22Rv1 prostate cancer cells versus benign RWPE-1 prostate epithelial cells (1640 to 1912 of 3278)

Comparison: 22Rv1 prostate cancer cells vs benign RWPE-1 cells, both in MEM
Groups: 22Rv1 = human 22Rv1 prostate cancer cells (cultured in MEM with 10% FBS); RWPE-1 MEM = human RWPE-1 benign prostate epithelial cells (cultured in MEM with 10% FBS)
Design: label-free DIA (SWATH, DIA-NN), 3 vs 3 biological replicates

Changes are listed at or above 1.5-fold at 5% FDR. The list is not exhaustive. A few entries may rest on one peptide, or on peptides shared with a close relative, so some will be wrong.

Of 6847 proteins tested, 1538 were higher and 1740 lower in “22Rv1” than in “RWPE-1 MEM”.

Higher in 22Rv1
CPNE3, Copine-3 [O75131]: 2.2x
REPIN1, DNA-binding protein REPIN1 [Q9BWE0]: 2.2x
IMPDH1, Inosine-5'-monophosphate dehydrogenase 1 [P20839]: 2.2x
TBCEL, Tubulin-specific chaperone cofactor E-like protein [Q5QJ74]: 2.2x
SRPRB, Signal recognition particle receptor subunit beta [Q9Y5M8]: 2.2x
C7orf25, UPF0415 protein C7orf25 [Q9BPX7]: 2.2x
PIK3CB, Phosphatidylinositol 4,5-bisphosphate 3-kinase catalytic subunit beta isoform [P42338]: 2.2x
PHKA1, Phosphorylase b kinase regulatory subunit alpha, skeletal muscle isoform [P46020]: 2.2x
IFT172, Intraflagellar transport protein 172 homolog [Q9UG01]: 2.2x
ZC2HC1A, Zinc finger C2HC domain-containing protein 1A [Q96GY0]: 2.2x
GLB1, Beta-galactosidase [P16278]: 2.2x
CYB561D2, Transmembrane reductase CYB561D2 [O14569]: 2.2x
LUC7L2, Putative RNA-binding protein Luc7-like 2 [Q9Y383]: 2.2x
APPL2, DCC-interacting protein 13-beta [Q8NEU8]: 2.2x
CASK, Peripheral plasma membrane protein CASK [O14936]: 2.2x
TRAPPC8, Trafficking protein particle complex subunit 8 [Q9Y2L5]: 2.2x
GLS, Glutaminase kidney isoform, mitochondrial [O94925]: 2.2x
RBM47, RNA-binding protein 47 [A0AV96]: 2.2x
KDELR2, ER lumen protein-retaining receptor 2 [P33947]: 2.2x
BNIP3L, BCL2/adenovirus E1B 19 kDa protein-interacting protein 3-like [O60238]: 2.2x
RUSF1, RUS family member 1 [Q96GQ5]: 2.2x
POMGNT1, Protein O-linked-mannose beta-1,2-N-acetylglucosaminyltransferase 1 [Q8WZA1]: 2.2x
VDAC3, Non-selective voltage-gated ion channel VDAC3 [Q9Y277]: 2.2x
GYS1, Glycogen [starch] synthase, muscle [P13807]: 2.2x
TTF2, Transcription termination factor 2 [Q9UNY4]: 2.2x
TADA2B, Transcriptional adapter 2-beta [Q86TJ2]: 2.2x
NCAPD2, Condensin complex subunit 1 [Q15021]: 2.2x
MTFP1, Mitochondrial fission process protein 1 [Q9UDX5]: 2.2x
TSFM, Elongation factor Ts, mitochondrial [P43897]: 2.1x
PTPN23, Tyrosine-protein phosphatase non-receptor type 23 [Q9H3S7]: 2.1x
PRKAR2A, cAMP-dependent protein kinase type II-alpha regulatory subunit [P13861]: 2.1x
CACYBP, Calcyclin-binding protein [Q9HB71]: 2.1x
DECR1, 2,4-dienoyl-CoA reductase [(3E)-enoyl-CoA-producing], mitochondrial [Q16698]: 2.1x
FDPS, Farnesyl pyrophosphate synthase [P14324]: 2.1x
TRABD, TraB domain-containing protein [Q9H4I3]: 2.1x
CMBL, Carboxymethylenebutenolidase homolog [Q96DG6]: 2.1x
KAT2A, Histone acetyltransferase KAT2A [Q92830]: 2.1x
PBRM1, Protein polybromo-1 [Q86U86]: 2.1x
UBE3B, Ubiquitin-protein ligase E3B [Q7Z3V4]: 2.1x
DUSP23, Dual specificity protein phosphatase 23 [Q9BVJ7]: 2.1x
FAM120C, Constitutive coactivator of PPAR-gamma-like protein 2 [Q9NX05]: 2.1x
TIMM21, Mitochondrial import inner membrane translocase subunit Tim21 [Q9BVV7]: 2.1x
AKAP17A, A-kinase anchor protein 17A [Q02040]: 2.1x
TUBGCP6, Gamma-tubulin complex component 6 [Q96RT7]: 2.1x
PTGR3, Prostaglandin reductase 3 [Q8N4Q0]: 2.1x
TMEM160, Transmembrane protein 160 [Q9NX00]: 2.1x
MTMR14, Phosphatidylinositol-3,5-bisphosphate 3-phosphatase MTMR14 [Q8NCE2]: 2.1x
AKT2, RAC-beta serine/threonine-protein kinase [P31751]: 2.1x
CALU, Calumenin [O43852]: 2.1x
SGF29, SAGA-associated factor 29 [Q96ES7]: 2.1x
PAAF1, Proteasomal ATPase-associated factor 1 [Q9BRP4]: 2.1x
DNAJC3, DnaJ homolog subfamily C member 3 [Q13217]: 2.1x
SDF4, 45 kDa calcium-binding protein [Q9BRK5]: 2.1x
ATG7, Ubiquitin-like modifier-activating enzyme ATG7 [O95352]: 2.1x
SLC25A30, Kidney mitochondrial carrier protein 1 [Q5SVS4]: 2.1x
SFXN5, Sideroflexin-5 [Q8TD22]: 2.1x
ARHGEF10L, Rho guanine nucleotide exchange factor 10-like protein [Q9HCE6]: 2.1x
SUDS3, Sin3 histone deacetylase corepressor complex component SDS3 [Q9H7L9]: 2.1x
XPR1, Solute carrier family 53 member 1 [Q9UBH6]: 2.1x
POMGNT2, Protein O-linked-mannose beta-1,4-N-acetylglucosaminyltransferase 2 [Q8NAT1]: 2.1x
DARS2, Aspartate--tRNA ligase, mitochondrial [Q6PI48]: 2.1x
HIGD1A, HIG1 domain family member 1A, mitochondrial [Q9Y241]: 2.1x
MBOAT7, Membrane-bound acylglycerophosphatidylinositol O-acyltransferase MBOAT7 [Q96N66]: 2.1x
NABP2, SOSS complex subunit B1 [Q9BQ15]: 2.1x
PITPNA, Phosphatidylinositol transfer protein alpha isoform [Q00169]: 2.1x
PDE6D, Retinal rod rhodopsin-sensitive cGMP 3',5'-cyclic phosphodiesterase subunit delta [O43924]: 2.1x
KDELR1, ER lumen protein-retaining receptor 1 [P24390]: 2.1x
CISD3, CDGSH iron-sulfur domain-containing protein 3, mitochondrial [P0C7P0]: 2.1x
CAPN7, Calpain-7 [Q9Y6W3]: 2.1x
CCDC134, Coiled-coil domain-containing protein 134 [Q9H6E4]: 2.1x
TCF25, Ribosome quality control complex subunit TCF25 [Q9BQ70]: 2.1x
CMC2, COX assembly mitochondrial protein 2 homolog [Q9NRP2]: 2.1x
UBP1, Upstream-binding protein 1 [Q9NZI7]: 2.1x
APBB2, Amyloid beta precursor protein binding family B member 2 [Q92870]: 2.1x
SLC35B1, Solute carrier family 35 member B1 [P78383]: 2.1x
NAA20, N-alpha-acetyltransferase 20 [P61599]: 2.1x
PHF23, PHD finger protein 23 [Q9BUL5]: 2.1x
USP5, Ubiquitin carboxyl-terminal hydrolase 5 [P45974]: 2.1x
MYH14, Myosin-14 [Q7Z406]: 2.1x
PTCD1, Pentatricopeptide repeat-containing protein 1, mitochondrial [O75127]: 2.1x
SIPA1L2, Signal-induced proliferation-associated 1-like protein 2 [Q9P2F8]: 2.1x
PEX11B, Peroxisomal membrane protein 11B [O96011]: 2.1x
UQCC6, Ubiquinol-cytochrome c reductase complex assembly factor 6 [Q69YU5]: 2.1x
MYL6B, Myosin light chain 6B [P14649]: 2.1x
PDK1, [Pyruvate dehydrogenase (acetyl-transferring)] kinase isozyme 1, mitochondrial [Q15118]: 2.1x
RAC3, Ras-related C3 botulinum toxin substrate 3 [P60763]: 2.1x
NCAPG, Condensin complex subunit 3 [Q9BPX3]: 2.1x
LMBRD2, G-protein coupled receptor-associated protein LMBRD2 [Q68DH5]: 2.1x
PET100, Protein PET100 homolog, mitochondrial [P0DJ07]: 2.1x
NF1, Neurofibromin [P21359]: 2.1x
AGPAT1, 1-acyl-sn-glycerol-3-phosphate acyltransferase alpha [Q99943]: 2.1x
ARID2, AT-rich interactive domain-containing protein 2 [Q68CP9]: 2.1x
NT5C, 5'(3')-deoxyribonucleotidase, cytosolic type [Q8TCD5]: 2.1x
DNAJB11, DnaJ homolog subfamily B member 11 [Q9UBS4]: 2.1x
SLC25A13, Electrogenic aspartate/glutamate antiporter SLC25A13, mitochondrial [Q9UJS0]: 2.1x
DCK, Deoxycytidine kinase [P27707]: 2.1x
IMPA1, Inositol monophosphatase 1 [P29218]: 2.1x
IPO8, Importin-8 [O15397]: 2.1x
RAB5A, Ras-related protein Rab-5A [P20339]: 2.1x
CLN6, Ceroid-lipofuscinosis neuronal protein 6 [Q9NWW5]: 2.1x
STT3B, Dolichyl-diphosphooligosaccharide--protein glycosyltransferase subunit STT3B [Q8TCJ2]: 2.1x
SLC25A22, Mitochondrial glutamate carrier 1 [Q9H936]: 2.1x
C2CD2, C2 domain-containing protein 2 [Q9Y426]: 2.1x
PI4KA, Phosphatidylinositol 4-kinase alpha [P42356]: 2.1x
NCKIPSD, NCK-interacting protein with SH3 domain [Q9NZQ3]: 2.1x
ELP5, Elongator complex protein 5 [Q8TE02]: 2.1x
STAU1, Double-stranded RNA-binding protein Staufen homolog 1 [O95793]: 2.1x
CRADD, Death domain-containing protein CRADD [P78560]: 2.1x
SACS, Sacsin [Q9NZJ4]: 2.1x
CTPS2, CTP synthase 2 [Q9NRF8]: 2x
TMEM115, Transmembrane protein 115 [Q12893]: 2x
ELP6, Elongator complex protein 6 [Q0PNE2]: 2x
TOMM20, Mitochondrial import receptor subunit TOM20 homolog [Q15388]: 2x
ARIH2, E3 ubiquitin-protein ligase ARIH2 [O95376]: 2x
DYNC2H1, Cytoplasmic dynein 2 heavy chain 1 [Q8NCM8]: 2x
SBF1, Myotubularin-related protein 5 [O95248]: 2x
CLPP, ATP-dependent Clp protease proteolytic subunit, mitochondrial [Q16740]: 2x
FAM8A1, Protein FAM8A1 [Q9UBU6]: 2x
TRAPPC4, Trafficking protein particle complex subunit 4 [Q9Y296]: 2x
ITPK1, Inositol-tetrakisphosphate 1-kinase [Q13572]: 2x
ARVCF, Splicing regulator ARVCF [O00192]: 2x
PGLS, 6-phosphogluconolactonase [O95336]: 2x
Mgu, Uroporphyrinogen-III synthase [P10746]: 2x
MTA1, Metastasis-associated protein MTA1 [Q13330]: 2x
COX20, Cytochrome c oxidase assembly protein COX20, mitochondrial [Q5RI15]: 2x
ACP6, Lysophosphatidic acid phosphatase type 6 [Q9NPH0]: 2x
RBM24, RNA-binding protein 24 [Q9BX46]: 2x
PLEKHH3, Pleckstrin homology domain-containing family H member 3 [Q7Z736]: 2x
NARS2, Asparaginyl-tRNA synthetase [Q96I59]: 2x
FAM98C, Protein FAM98C [Q17RN3]: 2x
ELP3, Elongator complex protein 3 [Q9H9T3]: 2x
ADSL, Adenylosuccinate lyase [P30566]: 2x
SND1, Staphylococcal nuclease domain-containing protein 1 [Q7KZF4]: 2x
CHTF18, Chromosome transmission fidelity protein 18 homolog [Q8WVB6]: 2x
PPM1F, Protein phosphatase 1F [P49593]: 2x
STAU2, Double-stranded RNA-binding protein Staufen homolog 2 [Q9NUL3]: 2x
SMAP2, Stromal membrane-associated protein 2 [Q8WU79]: 2x

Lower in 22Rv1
JPT1, Jupiter microtubule associated homolog 1 [Q9UK76]: 2.3x
CBR1, Carbonyl reductase [NADPH] 1 [P16152]: 2.3x
NUDT5, ADP-sugar pyrophosphatase [Q9UKK9]: 2.3x
H2BC26, Histone H2B type 3-B [Q8N257]: 2.3x
PYGM, Glycogen phosphorylase, muscle form [P11217]: 2.3x
BLVRA, Biliverdin reductase A [P53004]: 2.3x
ZNF281, Zinc finger protein 281 [Q9Y2X9]: 2.3x
PLS3, Plastin-3 [P13797]: 2.3x
H2AC21, Histone H2A type 2-B [Q8IUE6]: 2.3x
WDR55, WD repeat-containing protein 55 [Q9H6Y2]: 2.3x
CENPP, Centromere protein P [Q6IPU0]: 2.3x
GPR107, Protein GPR107 [Q5VW38]: 2.3x
GAPVD1, GTPase-activating protein and VPS9 domain-containing protein 1 [Q14C86]: 2.3x
FBLN1, Fibulin-1 [P23142]: 2.3x
HACD2, Very-long-chain (3R)-3-hydroxyacyl-CoA dehydratase 2 [Q6Y1H2]: 2.3x
RAP1B, Ras-related protein Rap-1b [P61224]: 2.3x
ERC1, ELKS/Rab6-interacting/CAST family member 1 [Q8IUD2]: 2.3x
NECAP2, Adaptin ear-binding coat-associated protein 2 [Q9NVZ3]: 2.3x
MIER1, Mesoderm induction early response protein 1 [Q8N108]: 2.3x
FDXR, NADPH:adrenodoxin oxidoreductase, mitochondrial [P22570]: 2.3x
ZC3H4, Zinc finger CCCH domain-containing protein 4 [Q9UPT8]: 2.3x
LLPH, Protein LLP homolog [Q9BRT6]: 2.3x
SKIC2, Superkiller complex protein 2 [Q15477]: 2.3x
SMNDC1, Survival of motor neuron-related-splicing factor 30 [O75940]: 2.3x
RRP1, Ribosomal RNA processing protein 1 homolog A [P56182]: 2.3x
CCDC124, Coiled-coil domain-containing protein 124 [Q96CT7]: 2.3x
XRCC4, DNA repair protein XRCC4 [Q13426]: 2.3x
UTP14A, U3 small nucleolar RNA-associated protein 14 homolog A [Q9BVJ6]: 2.3x
SLK, STE20-like serine/threonine-protein kinase [Q9H2G2]: 2.3x
CCDC9, Coiled-coil domain-containing protein 9 [Q9Y3X0]: 2.3x
FADS3, Fatty acid desaturase 3 [Q9Y5Q0]: 2.3x
CNRIP1, CB1 cannabinoid receptor-interacting protein 1 [Q96F85]: 2.3x
TOLLIP, Toll-interacting protein [Q9H0E2]: 2.3x
FBXL18, F-box/LRR-repeat protein 18 [Q96ME1]: 2.3x
PRDX5, Peroxiredoxin-5, mitochondrial [P30044]: 2.3x
RAB27A, Ras-related protein Rab-27A [P51159]: 2.3x
RAC2, Ras-related C3 botulinum toxin substrate 2 [P15153]: 2.3x
B2M, Beta-2-microglobulin [P61769]: 2.3x
MICU1, Calcium uptake protein 1, mitochondrial [Q9BPX6]: 2.3x
TM9SF4, Transmembrane 9 superfamily member 4 [Q92544]: 2.3x
MIDEAS, Mitotic deacetylase-associated SANT domain protein [Q6PJG2]: 2.2x
PSMD5, 26S proteasome non-ATPase regulatory subunit 5 [Q16401]: 2.2x
ZDHHC5, Palmitoyltransferase ZDHHC5 [Q9C0B5]: 2.2x
SH3GLB2, Endophilin-B2 [Q9NR46]: 2.2x
MOB2, MOB kinase activator 2 [Q70IA6]: 2.2x
SNX11, Sorting nexin-11 [Q9Y5W9]: 2.2x
BCL9L, B-cell CLL/lymphoma 9-like protein [Q86UU0]: 2.2x
DIAPH1, Protein diaphanous homolog 1 [O60610]: 2.2x
FXYD3, FXYD domain-containing ion transport regulator 3 [Q14802]: 2.2x
ACIN1, Apoptotic chromatin condensation inducer in the nucleus [Q9UKV3]: 2.2x
WBP4, WW domain-binding protein 4 [O75554]: 2.2x
OGDHL, 2-oxoglutarate dehydrogenase-like, mitochondrial [Q9ULD0]: 2.2x
NDE1, Nuclear distribution protein nudE homolog 1 [Q9NXR1]: 2.2x
CNNM3, Metal transporter CNNM3 [Q8NE01]: 2.2x
MAST4, Microtubule-associated serine/threonine-protein kinase 4 [O15021]: 2.2x
UBAP1, Ubiquitin-associated protein 1 [Q9NZ09]: 2.2x
TSG101, Tumor susceptibility gene 101 protein [Q99816]: 2.2x
PACSIN3, Protein kinase C and casein kinase substrate in neurons protein 3 [Q9UKS6]: 2.2x
HIKESHI, Protein Hikeshi [Q53FT3]: 2.2x
TMOD3, Tropomodulin-3 [Q9NYL9]: 2.2x
CIAO2B, Cytosolic iron-sulfur assembly component 2B [Q9Y3D0]: 2.2x
SURF2, Surfeit locus protein 2 [Q15527]: 2.2x
FRA10AC1, Protein FRA10AC1 [Q70Z53]: 2.2x
STAT6, Signal transducer and activator of transcription 6 [P42226]: 2.2x
PKM, Pyruvate kinase PKM [P14618]: 2.2x
SPECC1, Cytospin-B [Q5M775]: 2.2x
CCNDBP1, Cyclin-D1-binding protein 1 [O95273]: 2.2x
PRKRA, Interferon-inducible double-stranded RNA-dependent protein kinase activator A [O75569]: 2.2x
COASY, Bifunctional coenzyme A synthase [Q13057]: 2.2x
HERC4, Probable E3 ubiquitin-protein ligase HERC4 [Q5GLZ8]: 2.2x
TRAF2, TNF receptor-associated factor 2 [Q12933]: 2.2x
CHMP3, Charged multivesicular body protein 3 [Q9Y3E7]: 2.2x
SPATS2L, SPATS2-like protein [Q9NUQ6]: 2.2x
DLGAP4, Disks large-associated protein 4 [Q9Y2H0]: 2.2x
LDHA, L-lactate dehydrogenase A chain [P00338]: 2.2x
HIBCH, 3-hydroxyisobutyryl-CoA hydrolase, mitochondrial [Q6NVY1]: 2.2x
CORO1C, Coronin-1C [Q9ULV4]: 2.2x
EBNA1BP2, Probable rRNA-processing protein EBP2 [Q99848]: 2.2x
MAP3K6, Mitogen-activated protein kinase kinase kinase 6 [O95382]: 2.2x
ZFP36L1, mRNA decay activator protein ZFP36L1 [Q07352]: 2.2x
MYG1, MYG1 exonuclease [Q9HB07]: 2.2x
ZC3H8, Zinc finger CCCH domain-containing protein 8 [Q8N5P1]: 2.2x
HGFAC, Hepatocyte growth factor activator serine protease [Q04756]: 2.2x
ITGA2, Integrin alpha-2 [P17301]: 2.2x
DNPEP, Aspartyl aminopeptidase [Q9ULA0]: 2.2x
PTTG1IP, Pituitary tumor-transforming gene 1 protein-interacting protein [P53801]: 2.2x
TSN, Translin [Q15631]: 2.2x
FRMD8, FERM domain-containing protein 8 [Q9BZ67]: 2.2x
STAM, Signal transducing adapter molecule 1 [Q92783]: 2.2x
TBC1D23, TBC1 domain family member 23 [Q9NUY8]: 2.1x
OPA1, Dynamin-like GTPase OPA1, mitochondrial [O60313]: 2.1x
FRG1, Protein FRG1 [Q14331]: 2.1x
MAFF, Transcription factor MafF [Q9ULX9]: 2.1x
PTRH2, Peptidyl-tRNA hydrolase 2, mitochondrial [Q9Y3E5]: 2.1x
OLA1, Obg-like ATPase 1 [Q9NTK5]: 2.1x
COQ9, Ubiquinone biosynthesis protein COQ9, mitochondrial [O75208]: 2.1x
MAT2B, Methionine adenosyltransferase 2 subunit beta [Q9NZL9]: 2.1x
SLC35F2, Solute carrier family 35 member F2 [Q8IXU6]: 2.1x
PHLDB1, Pleckstrin homology-like domain family B member 1 [Q86UU1]: 2.1x
LAMB1, Laminin subunit beta-1 [P07942]: 2.1x
EFHD2, EF-hand domain-containing protein D2 [Q96C19]: 2.1x
GNL2, Nucleolar GTP-binding protein 2 [Q13823]: 2.1x
ARHGAP18, Rho GTPase-activating protein 18 [Q8N392]: 2.1x
ITPKC, Inositol-trisphosphate 3-kinase C [Q96DU7]: 2.1x
PVR, Poliovirus receptor [P15151]: 2.1x
SERINC3, Serine incorporator 3 [Q13530]: 2.1x
PGM1, Phosphoglucomutase-1 [P36871]: 2.1x
VPS28, Vacuolar protein sorting-associated protein 28 homolog [Q9UK41]: 2.1x
PXDC1, PX domain-containing protein 1 [Q5TGL8]: 2.1x
MICALL1, MICAL-like protein 1 [Q8N3F8]: 2.1x
RPF2, Ribosome production factor 2 homolog [Q9H7B2]: 2.1x
SYNCRIP, Heterogeneous nuclear ribonucleoprotein Q [O60506]: 2.1x
TPM4, Tropomyosin alpha-4 chain [P67936]: 2.1x
NFKB1, Nuclear factor NF-kappa-B p105 subunit [P19838]: 2.1x
RAP2B, Ras-related protein Rap-2b [P61225]: 2.1x
RASAL2, Ras GTPase-activating protein nGAP [Q9UJF2]: 2.1x
ECE1, Endothelin-converting enzyme 1 [P42892]: 2.1x
SYNE2, Nesprin-2 [Q8WXH0]: 2.1x
NPM1, Nucleophosmin [P06748]: 2.1x
RRP8, Ribosomal RNA-processing protein 8 [O43159]: 2.1x
DARS1, Aspartate--tRNA ligase, cytoplasmic [P14868]: 2.1x
ENDOD1, Endonuclease domain-containing 1 protein [O94919]: 2.1x
PAFAH1B2, Platelet-activating factor acetylhydrolase IB subunit alpha2 [P68402]: 2.1x
URB1, Nucleolar pre-ribosomal-associated protein 1 [O60287]: 2.1x
KDM2A, Lysine-specific demethylase 2A [Q9Y2K7]: 2.1x
TP53I11, Tumor protein p53-inducible protein 11 [O14683]: 2.1x
PDP1, [Pyruvate dehydrogenase [acetyl-transferring]]-phosphatase 1, mitochondrial [Q9P0J1]: 2.1x
APPBP2, Amyloid protein-binding protein 2 [Q92624]: 2.1x
CSRP1, Cysteine and glycine-rich protein 1 [P21291]: 2.1x
LPIN1, Phosphatidate phosphatase LPIN1 [Q14693]: 2.1x
REEP3, Receptor expression-enhancing protein 3 [Q6NUK4]: 2.1x
RAP1A, Ras-related protein Rap-1A [P62834]: 2.1x
MRRF, Ribosome-recycling factor, mitochondrial [Q96E11]: 2.1x
EMC4, ER membrane protein complex subunit 4 [Q5J8M3]: 2.1x
CERS6, Ceramide synthase 6 [Q6ZMG9]: 2.1x
OTUD5, OTU domain-containing protein 5 [Q96G74]: 2.1x